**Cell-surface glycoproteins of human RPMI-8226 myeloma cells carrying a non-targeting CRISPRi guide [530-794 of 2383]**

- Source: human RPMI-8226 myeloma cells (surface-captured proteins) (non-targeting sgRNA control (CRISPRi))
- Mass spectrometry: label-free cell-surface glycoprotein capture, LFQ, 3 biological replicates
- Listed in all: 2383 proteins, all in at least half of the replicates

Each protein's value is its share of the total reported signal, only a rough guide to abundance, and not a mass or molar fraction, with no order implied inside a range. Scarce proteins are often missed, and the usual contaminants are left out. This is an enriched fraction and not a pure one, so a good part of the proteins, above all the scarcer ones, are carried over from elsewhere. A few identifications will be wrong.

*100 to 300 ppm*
gene_name	accession	protein
AARS1	P49588	Alanine--tRNA ligase, cytoplasmic
ABCD3	P28288	ATP-binding cassette sub-family D member 3
ABCF2	Q9UG63	ATP-binding cassette sub-family F member 2
ACAD9	Q9H845	Complex I assembly factor ACAD9, mitochondrial
ACLY	P53396	ATP-citrate synthase
ACOT9	Q9Y305	Acyl-coenzyme A thioesterase 9, mitochondrial
AFG3L2	Q9Y4W6	Mitochondrial inner membrane m-AAA protease component AFG3L2
AGK	Q53H12	Acylglycerol kinase, mitochondrial
AIMP1	Q12904	Aminoacyl tRNA synthase complex-interacting multifunctional protein 1
AIMP2	Q13155	Aminoacyl tRNA synthase complex-interacting multifunctional protein 2
ALCAM	Q13740	CD166 antigen
ALDH18A1	P54886	Delta-1-pyrroline-5-carboxylate synthase
ALDH1L2	Q3SY69	Mitochondrial 10-formyltetrahydrofolate dehydrogenase
ALG6	Q9Y672	Dolichyl pyrophosphate Man9GlcNAc2 alpha-1,3-glucosyltransferase
AP3D1	O14617	AP-3 complex subunit delta-1
ARF4	P18085	ADP-ribosylation factor 4
ARL1	P40616	ADP-ribosylation factor-like protein 1
ATP11B	Q9Y2G3	Phospholipid-transporting ATPase IF
ATP2B4	P23634	Plasma membrane calcium-transporting ATPase 4
ATP6AP1	Q15904	V-type proton ATPase subunit S1
ATP6V0D1	P61421	V-type proton ATPase subunit d 1
ATP6V1G1/ATP6V1G2	O75348	V-type proton ATPase subunit G 1
ATP7A	Q04656	Copper-transporting ATPase 1
B4GALT3	O60512	Beta-1,4-galactosyltransferase 3
BAZ1B	Q9UIG0	Tyrosine-protein kinase BAZ1B
BTN3A2	P78410	Butyrophilin subfamily 3 member A2
BTN3A3	O00478	Butyrophilin subfamily 3 member A3
CCT7	Q99832	T-complex protein 1 subunit eta
CD44	P16070	CD44 antigen
CD46	P15529	Membrane cofactor protein
CD59	P13987	CD59 glycoprotein
CD86	P42081	T-lymphocyte activation antigen CD86
CEBPZ	Q03701	CCAAT/enhancer-binding protein zeta
CERS2	Q96G23	Ceramide synthase 2
CHCHD3	Q9NX63	MICOS complex subunit MIC19
CHID1	Q9BWS9	Chitinase domain-containing protein 1
CLDND1	Q9NY35	Claudin domain-containing protein 1
CLIC1	O00299	Chloride intracellular channel protein 1
CLPTM1L	Q96KA5	Lipid scramblase CLPTM1L
CLPX	O76031	ATP-dependent clpX-like chaperone, mitochondrial
CNNM4	Q6P4Q7	Metal transporter CNNM4
CNTN1	Q12860	Contactin-1
COQ8A	Q8NI60	Atypical kinase COQ8A, mitochondrial
CSNK2A1/CSNK2A3	P68400	Casein kinase II subunit alpha
CYB5R3	P00387	NADH-cytochrome b5 reductase 3
CYFIP2	Q96F07	Cytoplasmic FMR1-interacting protein 2
DDX17	Q92841	Probable ATP-dependent RNA helicase DDX17
DIMT1	Q9UNQ2	Dimethyladenosine transferase
DLD	P09622	Dihydrolipoyl dehydrogenase, mitochondrial
DLST	P36957	Dihydrolipoyllysine-residue succinyltransferase component of 2-oxoglutarate dehydrogenase complex, mitochondrial
DNAJA1	P31689	DnaJ homolog subfamily A member 1
DOCK2	Q92608	Dedicator of cytokinesis protein 2
DPP7	Q9UHL4	Dipeptidyl peptidase 2
EBP	Q15125	3-beta-hydroxysteroid-Delta(8),Delta(7)-isomerase
ECE1	P42892	Endothelin-converting enzyme 1
EIF2S3/EIF2S3B	P41091	Eukaryotic translation initiation factor 2 subunit 3
EIF3E	P60228	Eukaryotic translation initiation factor 3 subunit E
EIF3L	Q9Y262	Eukaryotic translation initiation factor 3 subunit L
EMC7	Q9NPA0	Endoplasmic reticulum membrane protein complex subunit 7
EPCAM	P16422	Epithelial cell adhesion molecule
ERLEC1	Q96DZ1	Endoplasmic reticulum lectin 1
ERLIN2	O94905	Erlin-2
FADS2	O95864	Acyl-CoA 6-desaturase
FARSB	Q9NSD9	Phenylalanine--tRNA ligase beta subunit
FBLL1	A6NHQ2	RNA 2'-O-methyltransferase FBLL1
FCER2	P06734	Low affinity immunoglobulin epsilon Fc receptor
FCRLA	Q7L513	Fc receptor-like A
FLNA	P21333	Filamin-A
FLOT2	Q14254	Flotillin-2
FMNL1	O95466	Formin-like protein 1
GALNT1	Q10472	Polypeptide N-acetylgalactosaminyltransferase 1
GART	P22102	Trifunctional purine biosynthetic protein adenosine-3
GATD3	P0DPI2	Glutamine amidotransferase-like class 1 domain-containing protein 3, mitochondrial
GGH	Q92820	Gamma-glutamyl hydrolase
GLS	O94925	Glutaminase kidney isoform, mitochondrial
GNAS	P63092	Guanine nucleotide-binding protein G(s) subunit alpha isoforms short
GNB1	P62873	Guanine nucleotide-binding protein G(I)/G(S)/G(T) subunit beta-1
GNS	P15586	N-acetylglucosamine-6-sulfatase
GOLM1	Q8NBJ4	Golgi membrane protein 1
GPAA1	O43292	GPI-anchor transamidase component GPAA1
GPX7	Q96SL4	Glutathione peroxidase 7
GTPBP4	Q9BZE4	GTP-binding protein 4
H2BC14/H2BC15/H2BC9/…	Q99879	Histone H2B type 1-M
HAVCR2	Q8TDQ0	Hepatitis A virus cellular receptor 2
HEATR1	Q9H583	HEAT repeat-containing protein 1
HIBCH	Q6NVY1	3-hydroxyisobutyryl-CoA hydrolase, mitochondrial
HNRNPA3	P51991	Heterogeneous nuclear ribonucleoprotein A3
HNRNPD	Q14103	Heterogeneous nuclear ribonucleoprotein D0
HNRNPF	P52597	Heterogeneous nuclear ribonucleoprotein F
HNRNPL	P14866	Heterogeneous nuclear ribonucleoprotein L
HNRNPUL1	Q9BUJ2	Heterogeneous nuclear ribonucleoprotein U-like protein 1
HSD17B11	Q8NBQ5	Estradiol 17-beta-dehydrogenase 11
HSD17B12	Q53GQ0	Very-long-chain 3-oxoacyl-CoA reductase
HSP90AB2P	Q58FF8	Putative heat shock protein HSP 90-beta 2
HSPA13	P48723	Heat shock 70 kDa protein 13
HUWE1	Q7Z6Z7	E3 ubiquitin-protein ligase HUWE1
IDH3B	O43837	Isocitrate dehydrogenase [NAD] subunit beta, mitochondrial
IGF1R	P08069	Insulin-like growth factor 1 receptor
ILF2	Q12905	Interleukin enhancer-binding factor 2
ILF3	Q12906	Interleukin enhancer-binding factor 3
IMPDH2	P12268	Inosine-5'-monophosphate dehydrogenase 2
INSR	P06213	Insulin receptor
IQGAP2	Q13576	Ras GTPase-activating-like protein IQGAP2
JUP	P14923	Junction plakoglobin
KHDRBS1	Q07666	KH domain-containing, RNA-binding, signal transduction-associated protein 1
KHSRP	Q92945	Far upstream element-binding protein 2
KMT2C	Q8NEZ4	Histone-lysine N-methyltransferase 2C
LCLAT1	Q6UWP7	Lysocardiolipin acyltransferase 1
LCP1	P13796	Plastin-2
LGALS9	O00182	Galectin-9
LGMN	Q99538	Legumain
LILRB4	Q8NHJ6	Leukocyte immunoglobulin-like receptor subfamily B member 4
LMF2	Q9BU23	Lipase maturation factor 2
LMNB1	P20700	Lamin-B1
MACROH2A1	O75367	Core histone macro-H2A.1
MAN1A1	P33908	Mannosyl-oligosaccharide 1,2-alpha-mannosidase IA
MAN1B1	Q9UKM7	Endoplasmic reticulum mannosyl-oligosaccharide 1,2-alpha-mannosidase
MAP2K2	P36507	Dual specificity mitogen-activated protein kinase kinase 2
MCM2	P49736	DNA replication licensing factor MCM2
MCM3	P25205	DNA replication licensing factor MCM3
MCM5	P33992	DNA replication licensing factor MCM5
ME2	P23368	NAD-dependent malic enzyme, mitochondrial
MGAT2	Q10469	Alpha-1,6-mannosyl-glycoprotein 2-beta-N-acetylglucosaminyltransferase
MRPS5	P82675	Small ribosomal subunit protein uS5m
MSH2	P43246	DNA mismatch repair protein Msh2
MSN	P26038	Moesin
MTA2	O94776	Metastasis-associated protein MTA2
MTHFD1	P11586	C-1-tetrahydrofolate synthase, cytoplasmic
MYL6	P60660	Myosin light polypeptide 6
MYO5A	Q9Y4I1	Unconventional myosin-Va
NAGPA	Q9UK23	N-acetylglucosamine-1-phosphodiester alpha-N-acetylglucosaminidase
NARS1	O43776	Asparagine--tRNA ligase, cytoplasmic
NCEH1	Q6PIU2	Neutral cholesterol ester hydrolase 1
NDUFA12	Q9UI09	NADH dehydrogenase [ubiquinone] 1 alpha subcomplex subunit 12
NDUFA13	Q9P0J0	NADH dehydrogenase [ubiquinone] 1 alpha subcomplex subunit 13
NDUFB10	O96000	NADH dehydrogenase [ubiquinone] 1 beta subcomplex subunit 10
NDUFB11	Q9NX14	NADH dehydrogenase [ubiquinone] 1 beta subcomplex subunit 11, mitochondrial
NDUFS4	O43181	NADH dehydrogenase [ubiquinone] iron-sulfur protein 4, mitochondrial
NDUFS8	O00217	NADH dehydrogenase [ubiquinone] iron-sulfur protein 8, mitochondrial
NDUFV2	P19404	NADH dehydrogenase [ubiquinone] flavoprotein 2, mitochondrial
NIPSNAP1	Q9BPW8	Protein NipSnap homolog 1
NLN	Q9BYT8	Neurolysin, mitochondrial
NME2/NME2P1	P22392	Nucleoside diphosphate kinase B
NOC2L	Q9Y3T9	Nucleolar complex protein 2 homolog
NONO	Q15233	Non-POU domain-containing octamer-binding protein
NRCAM	Q92823	Neuronal cell adhesion molecule
NSDHL	Q15738	Sterol-4-alpha-carboxylate 3-dehydrogenase, decarboxylating
NSUN2	Q08J23	RNA cytosine C(5)-methyltransferase NSUN2
NUMA1	Q14980	Nuclear mitotic apparatus protein 1
NUP107	P57740	Nuclear pore complex protein Nup107
OAS2	P29728	2'-5'-oligoadenylate synthase 2
PAICS	P22234	Bifunctional phosphoribosylaminoimidazole carboxylase/phosphoribosylaminoimidazole succinocarboxamide synthetase
PCBP1	Q15365	Poly(rC)-binding protein 1
PCYOX1	Q9UHG3	Prenylcysteine oxidase 1
PDCD11	Q14690	Protein RRP5 homolog
PDHB	P11177	Pyruvate dehydrogenase E1 component subunit beta, mitochondrial
PDIA2	Q13087	Protein disulfide-isomerase A2
PDS5B	Q9NTI5	Sister chromatid cohesion protein PDS5 homolog B
PES1	O00541	Pescadillo homolog
PFKM	P08237	ATP-dependent 6-phosphofructokinase, muscle type
PGAM5	Q96HS1	Serine/threonine-protein phosphatase PGAM5, mitochondrial
PIGS	Q96S52	GPI-anchor transamidase component PIGS
PLP2	Q04941	Proteolipid protein 2
PLXNA2	O75051	Plexin-A2
PLXND1	Q9Y4D7	Plexin-D1
PMPCA	Q10713	Mitochondrial-processing peptidase subunit alpha
PMPCB	O75439	Mitochondrial-processing peptidase subunit beta
PODXL	O00592	Podocalyxin
PODXL2	Q9NZ53	Podocalyxin-like protein 2
PPP1CA	P62136	Serine/threonine-protein phosphatase PP1-alpha catalytic subunit
PRPF19	Q9UMS4	Pre-mRNA-processing factor 19
PRPF6	O94906	Pre-mRNA-processing factor 6
PSMC4	P43686	26S proteasome regulatory subunit 6B
PSMC5	P62195	26S proteasome regulatory subunit 8
PTPRC	P08575	Receptor-type tyrosine-protein phosphatase C
PUF60	Q9UHX1	Poly(U)-binding-splicing factor PUF60
PYCR1	P32322	Pyrroline-5-carboxylate reductase 1, mitochondrial
PYCR2	Q96C36	Pyrroline-5-carboxylate reductase 2
RAB10	P61026	Ras-related protein Rab-10
RAB11B	Q15907	Ras-related protein Rab-11B
RAB14	P61106	Ras-related protein Rab-14
RAB5C	P51148	Ras-related protein Rab-5C
RAB7A	P51149	Ras-related protein Rab-7a
RANBP2	P49792	E3 SUMO-protein ligase RanBP2
RAP1B/RAP1BL	P61224	Ras-related protein Rap-1b
RBBP4	Q09028	Histone-binding protein RBBP4
RBM39	Q14498	RNA-binding protein 39
RCC2	Q9P258	Protein RCC2
RCN2	Q14257	Reticulocalbin-2
RFC5	P40937	Replication factor C subunit 5
RPL31	P62899	Large ribosomal subunit protein eL31
RPL37A	P61513	Large ribosomal subunit protein eL43
RPL6	Q02878	Large ribosomal subunit protein eL6
RPL7L1	Q6DKI1	Ribosomal protein uL30-like
RPL8	P62917	Large ribosomal subunit protein uL2
RPS10/RPS10P5	P46783	Small ribosomal subunit protein eS10
RPSA	P08865	Small ribosomal subunit protein uS2
RSL1D1	O76021	Ribosomal L1 domain-containing protein 1
RTN3	O95197	Reticulon-3
RTN4	Q9NQC3	Reticulon-4
RTN4RL2	Q86UN3	Reticulon-4 receptor-like 2
RUVBL2	Q9Y230	RuvB-like 2
S100A4	P26447	Protein S100-A4
SCP2	P22307	Sterol carrier protein 2
SDCBP	O00560	Syntenin-1
SDF4	Q9BRK5	45 kDa calcium-binding protein
SDHA	P31040	Succinate dehydrogenase [ubiquinone] flavoprotein subunit, mitochondrial
SEC11C	Q9BY50	Signal peptidase complex catalytic subunit SEC11C
SEC63	Q9UGP8	Translocation protein SEC63 homolog
SEH1L	Q96EE3	Nucleoporin SEH1
SEMA7A	O75326	Semaphorin-7A
SFN	P31947	14-3-3 protein sigma
SFXN3	Q9BWM7	Sideroflexin-3
SIGLEC7	Q9Y286	Sialic acid-binding Ig-like lectin 7
SLC16A3	O15427	Monocarboxylate transporter 4
SLC19A1	P41440	Reduced folate transporter
SLC25A19	Q9HC21	Mitochondrial thiamine pyrophosphate carrier
SLC25A22	Q9H936	Mitochondrial glutamate carrier 1
SLC25A24	Q6NUK1	Mitochondrial adenyl nucleotide antiporter SLC25A24
SLC33A1	O00400	Acetyl-coenzyme A transporter 1
SLC35B2	Q8TB61	Adenosine 3'-phospho 5'-phosphosulfate transporter 1
SLC39A14	Q15043	Metal cation symporter ZIP14
SLC39A6	Q13433	Zinc transporter ZIP6
SLC43A1	O75387	Large neutral amino acids transporter small subunit 3
SLC44A1	Q8WWI5	Choline transporter-like protein 1
SLC6A6	P31641	Sodium- and chloride-dependent taurine transporter
SLC7A11	Q9UPY5	Cystine/glutamate transporter
SMARCA4	P51532	SWI/SNF-related matrix-associated actin-dependent regulator of chromatin subfamily A member 4
SMC2	O95347	Structural maintenance of chromosomes protein 2
SMCHD1	A6NHR9	Structural maintenance of chromosomes flexible hinge domain-containing protein 1
SNRNP70	P08621	U1 small nuclear ribonucleoprotein 70 kDa
SNRPN/SNRPB	P63162	Small nuclear ribonucleoprotein-associated protein N
SON	P18583	Protein SON
SRM	P19623	Spermidine synthase
SRPRA	P08240	Signal recognition particle receptor subunit alpha
SRPRB	Q9Y5M8	Signal recognition particle receptor subunit beta
SRSF11	Q05519	Serine/arginine-rich splicing factor 11
SSBP1	Q04837	Single-stranded DNA-binding protein, mitochondrial
SSRP1	Q08945	FACT complex subunit SSRP1
SYNCRIP	O60506	Heterogeneous nuclear ribonucleoprotein Q
TAP1	Q03518	Antigen peptide transporter 1
TAP2	Q03519	Antigen peptide transporter 2
TAPBP	O15533	Tapasin
TARS2	Q9BW92	Threonine--tRNA ligase, mitochondrial
THRAP3	Q9Y2W1	Thyroid hormone receptor-associated protein 3
TMED4	Q7Z7H5	Transmembrane emp24 domain-containing protein 4
TMEM165	Q9HC07	Putative divalent cation/proton antiporter TMEM165
TMEM167A	Q8TBQ9	Protein kish-A
TMEM43	Q9BTV4	Transmembrane protein 43
TMEM63A	O94886	Mechanosensitive cation channel TMEM63A
TMEM94	Q12767	Transmembrane protein 94
TMX3	Q96JJ7	Protein disulfide-isomerase TMX3
TMX4	Q9H1E5	Thioredoxin-related transmembrane protein 4
TNPO1	Q92973	Transportin-1
TOMM70	O94826	Mitochondrial import receptor subunit TOM70
TOP2B	Q02880	DNA topoisomerase 2-beta
TOR1AIP1	Q5JTV8	Torsin-1A-interacting protein 1
TPM3	P06753	Tropomyosin alpha-3 chain
TPR	P12270	Nucleoprotein TPR
TRMT10C	Q7L0Y3	tRNA methyltransferase 10 homolog C
TUBA4A	P68366	Tubulin alpha-4A chain
TXN	P10599	Thioredoxin
U2SURP	O15042	U2 snRNP-associated SURP motif-containing protein
UQCRFS1/UQCRFS1P1	P47985	Cytochrome b-c1 complex subunit Rieske, mitochondrial
XPOT	O43592	Exportin-T